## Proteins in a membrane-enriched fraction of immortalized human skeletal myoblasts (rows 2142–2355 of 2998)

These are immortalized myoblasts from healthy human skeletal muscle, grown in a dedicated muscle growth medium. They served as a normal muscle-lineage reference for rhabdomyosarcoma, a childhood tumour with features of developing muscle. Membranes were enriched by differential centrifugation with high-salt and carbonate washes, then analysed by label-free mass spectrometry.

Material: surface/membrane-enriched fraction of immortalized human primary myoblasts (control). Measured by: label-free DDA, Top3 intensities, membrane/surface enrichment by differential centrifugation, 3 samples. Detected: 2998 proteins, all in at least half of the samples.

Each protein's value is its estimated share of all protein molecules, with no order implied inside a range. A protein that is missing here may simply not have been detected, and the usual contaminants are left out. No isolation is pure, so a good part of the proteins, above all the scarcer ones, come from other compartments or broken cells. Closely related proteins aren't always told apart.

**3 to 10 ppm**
ABCF3 (ATP-binding cassette sub-family F member 3) [Q9NUQ8]; ABHD17A (Alpha/beta hydrolase domain-containing protein 17A) [Q96GS6]: annotated in: cell membrane and endosome membrane; ABI2 (Abl interactor 2) [Q9NYB9]: annotated in: cytoplasm and nucleus; ACTL6A (Actin-like protein 6A) [O96019]: annotated in: nucleus; ADCY6 (Adenylate cyclase type 6) [O43306]: annotated in: cell membrane and cell projection; AIP (AH receptor-interacting protein) [O00170]: annotated in: cytoplasm; ALG11 (GDP-Man:Man(3)GlcNAc(2)-PP-Dol alpha-1,2-mannosyltransferase) [Q2TAA5]: annotated in: endoplasmic reticulum; ANKRD28 (Serine/threonine-protein phosphatase 6 regulatory ankyrin repeat subunit A) [O15084]: annotated in: nucleus and nucleoplasm; APOOL (MICOS complex subunit MIC27) [Q6UXV4]: annotated in: mitochondrion; ARFRP1 (ADP-ribosylation factor-related protein 1) [Q13795]: annotated in: Golgi; ASCC3 (Activating signal cointegrator 1 complex subunit 3) [Q8N3C0]: annotated in: nucleus and cytoplasm; ATL2 (Atlastin-2) [Q8NHH9]: annotated in: endoplasmic reticulum; ATP13A2 (Polyamine-transporting ATPase 13A2) [Q9NQ11]: annotated in: lysosome and late endosome membrane; ATP5MJ (ATP synthase F(0) complex subunit j, mitochondrial) [P56378]: annotated in: mitochondrion; ATP6V1F (V-type proton ATPase subunit F) [Q16864]: annotated in: cytoplasmic vesicle and secretory vesicle; ATP8B2 (Phospholipid-transporting ATPase ID) [P98198]: annotated in: cell membrane and endoplasmic reticulum; ATP9A (Probable phospholipid-transporting ATPase IIA) [O75110]: annotated in: early endosome membrane and recycling endosome membrane; BAIAP2 (BAR/IMD domain-containing adapter protein 2) [Q9UQB8]: annotated in: cytoplasm and membrane; BAK1 (Bcl-2 homologous antagonist/killer) [Q16611]: annotated in: mitochondrion; BLOC1S1 (Biogenesis of lysosome-related organelles complex 1 subunit 1) [P78537]: annotated in: mitochondrion and cytoplasm; BLTP3A (Bridge-like lipid transfer protein family member 3A) [Q6BDS2]: annotated in: late endosome; BORCS5 (BLOC-1-related complex subunit 5) [Q969J3]: annotated in: lysosome; C12orf57 (Protein C10) [Q99622]: annotated in: cytoplasm; C19orf12 (Protein C19orf12) [Q9NSK7]: annotated in: mitochondrion and endoplasmic reticulum; CACFD1 (Calcium channel flower homolog) [Q9UGQ2]: annotated in: cell membrane and cytoplasmic vesicle; CC2D1A (Coiled-coil and C2 domain-containing protein 1A) [Q6P1N0]: annotated in: cytoplasm and nucleus; CCN1 (CCN family member 1) [O00622]: annotated in: secreted; CEP55 (Centrosomal protein of 55 kDa) [Q53EZ4]: annotated in: cytoplasm and cytoskeleton; CERT1 (Ceramide transfer protein) [Q9Y5P4]: annotated in: cytoplasm and Golgi.
CHMP2B (Charged multivesicular body protein 2b) [Q9UQN3]: annotated in: cytoplasm and cytosol; CLN3 (Battenin) [Q13286]: annotated in: lysosome and late endosome; CLNS1A (Methylosome subunit pICln) [P54105]: annotated in: cytoplasm and cytosol; COMMD3 (COMM domain-containing protein 3) [Q9UBI1]: annotated in: cytoplasm and nucleus; COMMD5 (COMM domain-containing protein 5) [Q9GZQ3]: annotated in: cytoplasm and nucleus; COMMD9 (COMM domain-containing protein 9) [Q9P000]: annotated in: nucleus and cytoplasmic vesicle; COPG2 (Coatomer subunit gamma-2) [Q9UBF2]: annotated in: cytoplasm and cytosol; COX7C (Cytochrome c oxidase subunit 7C, mitochondrial) [P15954]: annotated in: mitochondrion; CPSF2 (Cleavage and polyadenylation specificity factor subunit 2) [Q9P2I0]: annotated in: nucleus; CSNK1A1 (Casein kinase I isoform alpha) [P48729]: annotated in: cytoplasm and cytoskeleton; CTDSPL (CTD small phosphatase-like protein) [O15194]: annotated in: nucleus; CUL3 (Cullin-3) [Q13618]: annotated in: nucleus and Golgi; CYTH2 (Cytohesin-2) [Q99418]: annotated in: cell membrane and cytoplasm; DDX46 (Probable ATP-dependent RNA helicase DDX46) [Q7L014]: annotated in: nucleus and cajal body; DDX52 (Probable ATP-dependent RNA helicase DDX52) [Q9Y2R4]: annotated in: nucleus and nucleolus; DECR1 (2,4-dienoyl-CoA reductase [(3E)-enoyl-CoA-producing], mitochondrial) [Q16698]: annotated in: mitochondrion; DHX30 (ATP-dependent RNA helicase DHX30) [Q7L2E3]: annotated in: cytoplasm and mitochondrion; DOCK10 (Dedicator of cytokinesis protein 10) [Q96BY6]: annotated in: nucleus and cytoplasm; DOLPP1 (Dolichyldiphosphatase 1) [Q86YN1]: annotated in: endoplasmic reticulum; DR1 (Protein Dr1) [Q01658]: annotated in: nucleus; DYNLT1 (Dynein light chain Tctex-type 1) [P63172]: annotated in: Golgi and cytoplasm; ECI2 (Enoyl-CoA delta isomerase 2) [O75521]: annotated in: mitochondrion and peroxisome; EEF1E1 (Eukaryotic translation elongation factor 1 epsilon-1) [O43324]: annotated in: cytoplasm and cytosol; EIF1AX (Eukaryotic translation initiation factor 1A, X-chromosomal) [P47813]: annotated in: cytoplasm; EIF4A2 (Eukaryotic initiation factor 4A-II) [Q14240]; ELOB (Elongin-B) [Q15370]: annotated in: nucleus; ELOC (Elongin-C) [Q15369]: annotated in: nucleus; EPDR1 (Mammalian ependymin-related protein 1) [Q9UM22]: annotated in: lysosome and secreted; ERG28 (Ergosterol biosynthetic protein 28 homolog) [Q9UKR5]: annotated in: endoplasmic reticulum.
EXOC8 (Exocyst complex component 8) [Q8IYI6]: annotated in: cytoplasm and perinuclear region; FAM98A (Protein FAM98A) [Q8NCA5]; FAU (Ubiquitin-like FUBI-ribosomal protein eS30 fusion protein) [P62861]: annotated in: cytoplasm and nucleus; FGFR1 (Fibroblast growth factor receptor 1) [P11362]: annotated in: cell membrane and nucleus; FIS1 (Mitochondrial fission 1 protein) [Q9Y3D6]: annotated in: mitochondrion and peroxisome; FLAD1 (FAD synthase) [Q8NFF5]: annotated in: mitochondrion and cytoplasm; GABARAP/GABARAPL1 (Gamma-aminobutyric acid receptor-associated protein) [O95166]: annotated in: cytoplasmic vesicle and autophagosome membrane; GALNT3 (Polypeptide N-acetylgalactosaminyltransferase 3) [Q14435]: annotated in: Golgi; GET1 (Guided entry of tail-anchored proteins factor 1) [O00258]: annotated in: endoplasmic reticulum; GGA1 (ADP-ribosylation factor-binding protein GGA1) [Q9UJY5]: annotated in: Golgi and endosome membrane; GINM1 (Glycoprotein integral membrane protein 1) [Q9NU53]: annotated in: membrane; GIT1 (ARF GTPase-activating protein GIT1) [Q9Y2X7]: annotated in: cytoplasm and synapse; GOLGA1 (Golgin subfamily A member 1) [Q92805]: annotated in: Golgi and cytoplasmic vesicle; GPC6 (Glypican-6) [Q9Y625]: annotated in: cell membrane and secreted; GPSM1 (G-protein-signaling modulator 1) [Q86YR5]: annotated in: cytoplasm and cytosol; GPSM2 (G-protein-signaling modulator 2) [P81274]: annotated in: cytoplasm and cell cortex; GRB2 (Growth factor receptor-bound protein 2) [P62993]: annotated in: nucleus and cytoplasm; GYG1 (Glycogenin-1) [P46976]: annotated in: cytoplasm and nucleus; H2AC21 (Histone H2A type 2-B) [Q8IUE6]: annotated in: nucleus and chromosome; HEATR5A (HEAT repeat-containing protein 5A) [Q86XA9]; HERC2 (E3 ubiquitin-protein ligase HERC2) [O95714]: annotated in: cytoplasm and cytoskeleton; HERC5 (E3 ISG15--protein ligase HERC5) [Q9UII4]: annotated in: cytoplasm and perinuclear region; HLA-H (Putative HLA class I histocompatibility antigen, alpha chain H) [P01893]: annotated in: cell membrane; HOMER3 (Homer protein homolog 3) [Q9NSC5]: annotated in: cytoplasm and postsynaptic density; HOOK2 (Protein Hook homolog 2) [Q96ED9]: annotated in: cytoplasm and cytoskeleton; HPS6 (BLOC-2 complex member HPS6) [Q86YV9]: annotated in: microsome membrane and cytoplasm; ICMT (Protein-S-isoprenylcysteine O-methyltransferase) [O60725]: annotated in: endoplasmic reticulum; IMPDH2 (Inosine-5'-monophosphate dehydrogenase 2) [P12268]: annotated in: cytoplasm and nucleus; KANK1 (KN motif and ankyrin repeat domain-containing protein 1) [Q14678]: annotated in: cytoplasm and cell cortex.
KCNMA1 (Calcium-activated potassium channel subunit alpha-1) [Q12791]: annotated in: cell membrane; LARP4 (La-related protein 4) [Q71RC2]: annotated in: cytoplasm and stress granule; LDAF1 (Lipid droplet assembly factor 1) [Q96B96]: annotated in: endoplasmic reticulum and lipid droplet; LDAH (Lipid droplet-associated hydrolase) [Q9H6V9]: annotated in: lipid droplet and endoplasmic reticulum; LIX1L (LIX1-like protein) [Q8IVB5]; LRCH1 (Leucine-rich repeat and calponin homology domain-containing protein 1) [Q9Y2L9]: annotated in: cytoplasm; LRP11 (Low-density lipoprotein receptor-related protein 11) [Q86VZ4]: annotated in: membrane; LYZ (Lysozyme C) [P61626]: annotated in: secreted; MAGI1 (Membrane-associated guanylate kinase, WW and PDZ domain-containing protein 1) [Q96QZ7]: annotated in: cell junction and tight junction; MID1 (E3 ubiquitin-protein ligase Midline-1) [O15344]: annotated in: cytoplasm and cytoskeleton; MON2 (Protein MON2 homolog) [Q7Z3U7]: annotated in: early endosome membrane; MOSPD1 (Motile sperm domain-containing protein 1) [Q9UJG1]: annotated in: endoplasmic reticulum and Golgi; MRPL35 (Large ribosomal subunit protein bL35m) [Q9NZE8]: annotated in: mitochondrion; MRPS14 (Small ribosomal subunit protein uS14m) [O60783]: annotated in: mitochondrion; MSMO1 (Methylsterol monooxygenase 1) [Q15800]: annotated in: endoplasmic reticulum; MTMR9 (Myotubularin-related protein 9) [Q96QG7]: annotated in: cytoplasm and cell projection; MTX1 (Metaxin-1) [Q13505]: annotated in: membrane and mitochondrion; MYDGF (Myeloid-derived growth factor) [Q969H8]: annotated in: secreted and endoplasmic reticulum; MYMX (Protein myomixer) [A0A1B0GTQ4]: annotated in: cell membrane; MYO1E (Unconventional myosin-Ie) [Q12965]: annotated in: cytoplasm and cytoskeleton; NARS1 (Asparagine--tRNA ligase, cytoplasmic) [O43776]: annotated in: cytoplasm; NAT10 (RNA cytidine acetyltransferase) [Q9H0A0]: annotated in: nucleus and nucleolus; NAV1 (Neuron navigator 1) [Q8NEY1]: annotated in: cytoplasm and cytoskeleton; NBAS (NBAS subunit of NRZ tethering complex) [A2RRP1]: annotated in: cytoplasm and endoplasmic reticulum; NCAPG (Condensin complex subunit 3) [Q9BPX3]: annotated in: nucleus and cytoplasm; NCAPH (Condensin complex subunit 2) [Q15003]: annotated in: nucleus and cytoplasm; NCS1 (Neuronal calcium sensor 1) [P62166]: annotated in: Golgi and postsynaptic density; NDUFB7 (NADH dehydrogenase [ubiquinone] 1 beta subcomplex subunit 7) [P17568]: annotated in: mitochondrion; NDUFS1 (NADH-ubiquinone oxidoreductase 75 kDa subunit, mitochondrial) [P28331]: annotated in: mitochondrion.
NECAP2 (Adaptin ear-binding coat-associated protein 2) [Q9NVZ3]: annotated in: cytoplasmic vesicle and clathrin-coated vesicle membrane; NF1 (Neurofibromin) [P21359]: annotated in: nucleus and nucleolus; NID2 (Nidogen-2) [Q14112]: annotated in: secreted and extracellular space; NME3 (Nucleoside diphosphate kinase 3) [Q13232]: annotated in: mitochondrion and cytoplasm; NOC4L (Nucleolar complex protein 4 homolog) [Q9BVI4]: annotated in: nucleus and nucleolus; NPC2 (NPC intracellular cholesterol transporter 2) [P61916]: annotated in: secreted and endoplasmic reticulum; NRDC (Nardilysin) [O43847]: annotated in: mitochondrion and cell projection; OGFOD3 (2-oxoglutarate and iron-dependent oxygenase domain-containing protein 3) [Q6PK18]: annotated in: membrane; OPTN (Optineurin) [Q96CV9]: annotated in: cytoplasm and perinuclear region; OSTF1 (Osteoclast-stimulating factor 1) [Q92882]: annotated in: cytoplasm; PACS1 (Phosphofurin acidic cluster sorting protein 1) [Q6VY07]: annotated in: Golgi; PCNA (Proliferating cell nuclear antigen) [P12004]: annotated in: nucleus; PDAP1 (28 kDa heat- and acid-stable phosphoprotein) [Q13442]; PDLIM7 (PDZ and LIM domain protein 7) [Q9NR12]: annotated in: cytoplasm and cytoskeleton; PDS5B (Sister chromatid cohesion protein PDS5 homolog B) [Q9NTI5]: annotated in: nucleus; PHLDA3 (Pleckstrin homology-like domain family A member 3) [Q9Y5J5]: annotated in: cytoplasm and membrane; PHLDB1 (Pleckstrin homology-like domain family B member 1) [Q86UU1]; PIN1 (Peptidyl-prolyl cis-trans isomerase NIMA-interacting 1) [Q13526]: annotated in: nucleus and cytoplasm; PLCD3 (1-phosphatidylinositol 4,5-bisphosphate phosphodiesterase delta-3) [Q8N3E9]: annotated in: membrane and cytoplasm; PLEKHO2 (Pleckstrin homology domain-containing family O member 2) [Q8TD55]; PMEPA1 (Protein TMEPAI) [Q969W9]: annotated in: early endosome membrane and Golgi; POLE3 (DNA polymerase epsilon subunit 3) [Q9NRF9]: annotated in: nucleus; POLR2C (DNA-directed RNA polymerase II subunit RPB3) [P19387]: annotated in: nucleus; PPM1G (Protein phosphatase 1G) [O15355]: annotated in: cytoplasm and membrane; PPP1CA (Serine/threonine-protein phosphatase PP1-alpha catalytic subunit) [P62136]: annotated in: cytoplasm and nucleus; PPP4C (Serine/threonine-protein phosphatase 4 catalytic subunit) [P60510]: annotated in: cytoplasm and nucleus; PPP6R1 (Serine/threonine-protein phosphatase 6 regulatory subunit 1) [Q9UPN7]: annotated in: cytoplasm; PPT1 (Palmitoyl-protein thioesterase 1) [P50897]: annotated in: lysosome and secreted; PRDX3 (Thioredoxin-dependent peroxide reductase, mitochondrial) [P30048]: annotated in: mitochondrion and cytoplasm.
PRKACB (cAMP-dependent protein kinase catalytic subunit beta) [P22694]: annotated in: cytoplasm and cell membrane; PROM1 (Prominin-1) [O43490]: annotated in: apical cell membrane and cell projection; PRRG1 (Transmembrane gamma-carboxyglutamic acid protein 1) [O14668]: annotated in: membrane; PSMB3 (Proteasome subunit beta type-3) [P49720]: annotated in: cytoplasm and nucleus; PSMB5 (Proteasome subunit beta type-5) [P28074]: annotated in: cytoplasm and nucleus; PXN (Paxillin) [P49023]: annotated in: cytoplasm and cytoskeleton; RAB12 (Ras-related protein Rab-12) [Q6IQ22]: annotated in: recycling endosome membrane and lysosome; RAB5IF (GEL complex subunit OPTI) [Q9BUV8]: annotated in: endoplasmic reticulum and mitochondrion; RABL3 (Rab-like protein 3) [Q5HYI8]; RAP2A (Ras-related protein Rap-2a) [P10114]: annotated in: midbody and cell projection; RAPSN (43 kDa receptor-associated protein of the synapse) [Q13702]: annotated in: cell membrane and postsynaptic cell membrane; RBM39 (RNA-binding protein 39) [Q14498]: annotated in: nucleus; RHOBTB3 (Rho-related BTB domain-containing protein 3) [O94955]: annotated in: Golgi; RICTOR (Rapamycin-insensitive companion of mTOR) [Q6R327]: annotated in: cell membrane and endoplasmic reticulum; RO60 (RNA-binding protein RO60) [P10155]: annotated in: cytoplasm; RRAGC (Ras-related GTP-binding protein C) [Q9HB90]: annotated in: cytoplasm and nucleus; RRP12 (RRP12-like protein) [Q5JTH9]: annotated in: nucleus and nucleolus; S100A16 (Protein S100-A16) [Q96FQ6]: annotated in: nucleus and nucleolus; S100A9 (Protein S100-A9) [P06702]: annotated in: secreted and cytoplasm; SAMM50 (Sorting and assembly machinery component 50 homolog) [Q9Y512]: annotated in: mitochondrion and cytoplasm; SCARB1 (Scavenger receptor class B member 1) [Q8WTV0]: annotated in: cell membrane and membrane; SCYL1 (N-terminal kinase-like protein) [Q96KG9]: annotated in: cytoplasm and cytoskeleton; SEC11C (Signal peptidase complex catalytic subunit SEC11C) [Q9BY50]: annotated in: endoplasmic reticulum; SEC14L1 (SEC14-like protein 1) [Q92503]: annotated in: cytoplasm and Golgi; SEMA7A (Semaphorin-7A) [O75326]: annotated in: cell membrane; SF3B6 (Splicing factor 3B subunit 6) [Q9Y3B4]: annotated in: nucleus; SH3GL1 (Endophilin-A2) [Q99961]: annotated in: cytoplasm and early endosome membrane; SLC16A7 (Monocarboxylate transporter 2) [O60669]: annotated in: cell membrane and basolateral cell membrane; SLC25A10 (Mitochondrial dicarboxylate carrier) [Q9UBX3]: annotated in: mitochondrion.
SLC25A22 (Mitochondrial glutamate carrier 1) [Q9H936]: annotated in: mitochondrion; SLC26A2 (Sulfate transporter) [P50443]: annotated in: cell membrane and apical cell membrane; SLC39A11 (Zinc transporter ZIP11) [Q8N1S5]: annotated in: cell membrane and nucleus; SMARCA4 (SWI/SNF-related matrix-associated actin-dependent regulator of chromatin subfamily A member 4) [P51532]: annotated in: nucleus; SMU1 (WD40 repeat-containing protein SMU1) [Q2TAY7]: annotated in: cytoplasm and nucleus; SPAG9 (C-Jun-amino-terminal kinase-interacting protein 4) [O60271]: annotated in: cytoplasm and perinuclear region; SPRY2 (Protein sprouty homolog 2) [O43597]: annotated in: cytoplasm and cytoskeleton; SRP19 (Signal recognition particle 19 kDa protein) [P09132]: annotated in: cytoplasm and nucleus; SRSF6 (Serine/arginine-rich splicing factor 6) [Q13247]: annotated in: nucleus; SRSF7 (Serine/arginine-rich splicing factor 7) [Q16629]: annotated in: nucleus and cytoplasm; SSRP1 (FACT complex subunit SSRP1) [Q08945]: annotated in: nucleus and nucleolus; STAM2 (Signal transducing adapter molecule 2) [O75886]: annotated in: cytoplasm and early endosome membrane; STAT1 (Signal transducer and activator of transcription 1-alpha/beta) [P42224]: annotated in: cytoplasm and nucleus; STAU1 (Double-stranded RNA-binding protein Staufen homolog 1) [O95793]: annotated in: cytoplasm and rough endoplasmic reticulum; STMN1 (Stathmin) [P16949]: annotated in: cytoplasm and cytoskeleton; STXBP6 (Syntaxin-binding protein 6) [Q8NFX7]: annotated in: cytoplasm and membrane; SUPT5H (Transcription elongation factor SPT5) [O00267]: annotated in: nucleus; SYMPK (Symplekin) [Q92797]: annotated in: cytoplasm and cytoskeleton; SYNPO2 (Synaptopodin-2) [Q9UMS6]: annotated in: nucleus and cytoplasm; TFG (Protein TFG) [Q92734]: annotated in: endoplasmic reticulum; TGFB1I1 (Transforming growth factor beta-1-induced transcript 1 protein) [O43294]: annotated in: cell junction and focal adhesion; TGM2 (Protein-glutamine gamma-glutamyltransferase 2) [P21980]: annotated in: cytoplasm and cytosol; TIMM17A (Mitochondrial import inner membrane translocase subunit Tim17-A) [Q99595]: annotated in: mitochondrion; TRIM25 (E3 ubiquitin/ISG15 ligase TRIM25) [Q14258]: annotated in: cytoplasm and stress granule; TRIP6 (Thyroid receptor-interacting protein 6) [Q15654]: annotated in: cytoplasm and cytoskeleton; TRIQK (Triple QxxK/R motif-containing protein) [Q629K1]: annotated in: endoplasmic reticulum; TRMT112 (Multifunctional methyltransferase subunit TRM112-like protein) [Q9UI30]: annotated in: nucleus and nucleoplasm; TSC2 (Tuberin) [P49815]: annotated in: lysosome and cytoplasm; TTI1 (TELO2-interacting protein 1 homolog) [O43156]: annotated in: cytoplasm.
UBL3 (Ubiquitin-like protein 3) [O95164]: annotated in: cell membrane; UFM1 (Ubiquitin-fold modifier 1) [P61960]: annotated in: nucleus and cytoplasm; USP9X (Ubiquitin carboxyl-terminal hydrolase 9X) [Q93008]: annotated in: cytoplasm and cytosol; UTP18 (U3 small nucleolar RNA-associated protein 18 homolog) [Q9Y5J1]: annotated in: nucleus and nucleolus; VIRMA (Protein virilizer homolog) [Q69YN4]: annotated in: nucleus and nucleoplasm; VOPP1 (WW domain binding protein VOPP1) [Q96AW1]: annotated in: cytoplasmic vesicle membrane and late endosome membrane; VPS26C (Vacuolar protein sorting-associated protein 26C) [O14972]: annotated in: endosome; VPS41 (Vacuolar protein sorting-associated protein 41 homolog) [P49754]: annotated in: endosome membrane and late endosome membrane; WASHC2A (WASH complex subunit 2A) [Q641Q2]: annotated in: early endosome membrane and cell membrane; WDR77 (Methylosome protein WDR77) [Q9BQA1]: annotated in: nucleus and cytoplasm; ZDHHC13 (Palmitoyltransferase ZDHHC13) [Q8IUH4]: annotated in: Golgi and cytoplasmic vesicle membrane.